# Neural retina of rd10 mice versus wild-type C57BL/6J mice at postnatal day 18

This comparison sets neural retinas from rd10 mice, which also carry a Cx3cr1CreER allele and one floxed Tak1 allele and received corn-oil vehicle, against retinas from wild-type C57BL/6J mice, both at postnatal day 18. The rd10 mutation impairs the rod cGMP phosphodiesterase, causing rod photoreceptor death around this age and modelling retinitis pigmentosa. Dying photoreceptors recruit and activate microglia and trigger reactive changes in Müller glia.

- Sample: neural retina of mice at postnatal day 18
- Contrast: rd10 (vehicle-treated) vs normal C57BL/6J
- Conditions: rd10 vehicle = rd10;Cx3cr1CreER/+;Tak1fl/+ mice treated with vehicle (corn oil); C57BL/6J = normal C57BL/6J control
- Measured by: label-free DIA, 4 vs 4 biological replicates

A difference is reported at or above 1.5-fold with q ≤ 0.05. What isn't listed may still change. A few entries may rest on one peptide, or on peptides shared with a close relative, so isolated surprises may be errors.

Of 7056 proteins tested, 69 were higher and 25 lower in “rd10 vehicle” than in “C57BL/6J”.

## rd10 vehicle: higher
- H-2 class I histocompatibility antigen, D-B alpha chain (H2-D1) — 6.9×, 4/4 agree
- Glial fibrillary acidic protein (Gfap) — 6.5×, 4/4 agree
- Alpha-2-macroglobulin-P (A2m) — 5.9×, 4/4 agree
- Ubiquitin-like protein ISG15 (Isg15) — 5.6×, 4/4 agree
- H-2 class I histocompatibility antigen, K-B alpha chain (H2-K1) — 4.6×, 4/4 agree
- Interferon-induced protein with tetratricopeptide repeats 3 (Ifit3) — 4.5×, 4/4 agree
- Signal transducer and activator of transcription 1 (Stat1) — 3.5×, 4/4 agree
- Receptor-type tyrosine-protein phosphatase C (Ptprc) — 2.7×, 4/4 agree
- Polyprenol dehydrogenase (Dhrsx) — 2.5×, 3/3 agree
- Protein S100-A4 (S100a4) — 2.5×, 4/4 agree
- Clavesin-2 (Clvs2) — 2.2×, 4/4 agree
- Protein mono-ADP-ribosyltransferase PARP3 (Parp3) — 2.2×, 4/4 agree
- CD44 antigen (Cd44) — 2.2×, 4/4 agree
- Clusterin (Clu) — 2.1×, 4/4 agree
- Protein-glutamine gamma-glutamyltransferase 2 (Tgm2) — 2.1×, 4/4 agree
- Protein S100-A13 (S100a13) — 2.1×, 4/4 agree
- Interferon-induced 35 kDa protein homolog (Ifi35) — 2×, 4/4 agree
- Major vault protein (Mvp) — 2×, 4/4 agree
- Beta-hexosaminidase subunit beta (Hexb) — 2×, 4/4 agree
- Plastin-2 (Lcp1) — 1.9×, 4/4 agree
- UMP-CMP kinase 2, mitochondrial (Cmpk2) — 1.9×, 4/4 agree
- Catechol O-methyltransferase domain-containing protein 1 (Comtd1) — 1.9×, 4/4 agree
- Signal transducer and activator of transcription 3 (Stat3) — 1.8×, 4/4 agree
- Nuclear factor 1 B-type (Nfib) — 1.8×, 4/4 agree
- Twisted gastrulation protein homolog 1 (Twsg1) — 1.8×, 4/4 agree
- Macrophage-capping protein (Capg) — 1.8×, 4/4 agree
- Aryl-hydrocarbon-interacting protein-like 1 (Aipl1) — 1.8×, 4/4 agree
- Apoptosis-associated speck-like protein containing a CARD (Pycard) — 1.8×, 4/4 agree
- Guanine nucleotide-binding protein subunit alpha-14 (Gna14) — 1.7×, 4/4 agree
- Protein S100-A16 (S100a16) — 1.7×, 4/4 agree
- Thymosin beta-10 (Tmsb10) — 1.7×, 4/4 agree
- UPF0606 protein KIAA1549 (Kiaa1549) — 1.7×, 4/4 agree
- Ciliary neurotrophic factor (Cntf) — 1.7×, 4/4 agree
- Protein S100-A1 (S100a1) — 1.7×, 4/4 agree
- Oxysterol-binding protein-related protein 6 (Osbpl6) — 1.7×, 4/4 agree
- Metal cation symporter ZIP14 (Slc39a14) — 1.6×, 4/4 agree
- Mitochondrial glutamate carrier 1 (Slc25a22) — 1.6×, 4/4 agree
- Motile sperm domain-containing protein 2 (Mospd2) — 1.6×, 4/4 agree
- Glutathione S-transferase kappa 1 (Gstk1) — 1.6×, 4/4 agree
- Phenazine biosynthesis-like domain-containing protein 2 (Pbld2) — 1.6×, 4/4 agree
- Mitochondrial glutamate carrier 2 (Slc25a18) — 1.6×, 4/4 agree
- Transgelin-2 (Tagln2) — 1.5×, 4/4 agree
- Serine protease HTRA1 (Htra1) — 1.5×, 4/4 agree
- EF-hand domain-containing protein D2 (Efhd2) — 1.5×, 4/4 agree
- PDZ and LIM domain protein 4 (Pdlim4) — 1.5×, 4/4 agree
- Adenylate kinase 4, mitochondrial (Ak4) — 1.5×, 4/4 agree
- Nucleotidyltransferase MB21D2 (Mb21d2) — 1.5×, 4/4 agree
- Bisphosphoglycerate mutase (Bpgm) — 1.5×, 4/4 agree

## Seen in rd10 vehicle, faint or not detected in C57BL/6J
- Antiviral innate immune response effector IFIT1 (Ifit1) — 4/4 replicates
- Galectin-3 (Lgals3) — 4/4 replicates
- Guanylate-binding protein 3 (Gbp3) — 4/4 replicates
- Ubiquitin/ISG15-conjugating enzyme E2 L6 (Ube2l6) — 4/4 replicates
- Antigen peptide transporter 1 (Tap1) — 4/4 replicates
- 5'-3' exonuclease PLD4 (Pld4) — 4/4 replicates
- Protocadherin-8 (Pcdh8) — 4/4 replicates
- Protein mono-ADP-ribosyltransferase PARP9 (Parp9) — 4/4 replicates
- Phosphatidylinositol 3,4,5-trisphosphate 5-phosphatase 1 (Inpp5d) — 4/4 replicates
- Interferon-inducible GTPase 1 (Iigp1) — 4/4 replicates
- Complement C1q subcomponent subunit C (C1qc) — 4/4 replicates
- Filamin-C (Flnc) — 4/4 replicates
- Antigen peptide transporter 2 (Tap2) — 4/4 replicates
- Interferon-induced protein with tetratricopeptide repeats 2 (Ifit2) — 4/4 replicates
- Guanylate-binding protein 5 (Gbp5) — 4/4 replicates
- Proteasome subunit beta type-8 (Psmb8) — 4/4 replicates
- C-type lectin domain family 2 member D (Clec2d) — 4/4 replicates
- Interferon-induced transmembrane protein 3 (Ifitm3) — 4/4 replicates
- Pleckstrin (Plek) — 4/4 replicates
- Proteasome subunit beta type-10 (Psmb10) — 4/4 replicates
- Oncostatin-M-specific receptor subunit beta (Osmr) — 4/4 replicates

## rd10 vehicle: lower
- Retinal rod rhodopsin-sensitive cGMP 3',5'-cyclic phosphodiesterase subunit gamma (Pde6g) — 4.7×, 4/4 agree
- Rod cGMP-specific 3',5'-cyclic phosphodiesterase subunit alpha (Pde6a) — 3.8×, 4/4 agree
- Rod cGMP-specific 3',5'-cyclic phosphodiesterase subunit beta (Pde6b) — 3.6×, 4/4 agree
- Hyaluronan mediated motility receptor (Hmmr) — 3×, 4/4 agree
- Putative lipid scramblase CLPTM1 (Clptm1) — 2.3×, 4/4 agree
- Zinc finger CCCH domain-containing protein 3 (Zc3h3) — 2×, 4/4 agree
- FYVE and coiled-coil domain-containing protein 1 (Fyco1) — 1.9×, 4/4 agree
- Phenylalanine--tRNA ligase, mitochondrial (Fars2) — 1.8×, 4/4 agree
- Rho GTPase-activating protein 10 (Arhgap10) — 1.8×, 2/2 agree
- Ectonucleoside triphosphate diphosphohydrolase 4 (Entpd4) — 1.8×, 3/3 agree
- Ribosomal protein S6 kinase beta-2 (Rps6kb2) — 1.7×, 4/4 agree
- Phosducin (Pdc) — 1.7×, 4/4 agree
- Insulin-degrading enzyme (Ide) — 1.7×, 4/4 agree
- Zinc finger protein 131 (Znf131) — 1.7×, 4/4 agree
- Sterile alpha motif domain-containing protein 11 (Samd11) — 1.7×, 4/4 agree
- Protein max (Max) — 1.6×, 4/4 agree
- Kelch repeat and BTB domain-containing protein 4 (Kbtbd4) — 1.6×, 4/4 agree
- Secreted frizzled-related protein 1 (Sfrp1) — 1.6×, 4/4 agree
- Sterile alpha motif domain-containing protein 7 (Samd7) — 1.6×, 4/4 agree
- Photoreceptor-specific nuclear receptor (Nr2e3) — 1.6×, 4/4 agree
- Recoverin (Rcvrn) — 1.6×, 4/4 agree
- Fatty acid-binding protein, brain (Fabp7) — 1.5×, 4/4 agree
- Retinal homeobox protein Rx (Rax) — 1.5×, 4/4 agree
- Cone-rod homeobox protein (Crx) — 1.5×, 4/4 agree
- Pleckstrin homology domain-containing family A member 2 (Plekha2) — 1.5×, 4/4 agree

Proteins that rise are dominated by interferon signalling and antigen presentation (Isg15, Ifit1, Ifit3, Stat1, H2-D1, H2-K1, Tap1), together with reactive glia (Gfap, Cd44) and immune or microglial cells (Ptprc, C1qc, Lcp1, Hexb). Proteins that fall include the rod phosphodiesterase subunits and other photoreceptor proteins such as Nr2e3, recoverin and phosducin, which fits early photoreceptor loss. The two groups also differ in the Cx3cr1CreER knock-in, which disrupts one Cx3cr1 allele, and in genetic background, so some of the smaller changes may not come from the rd10 mutation itself.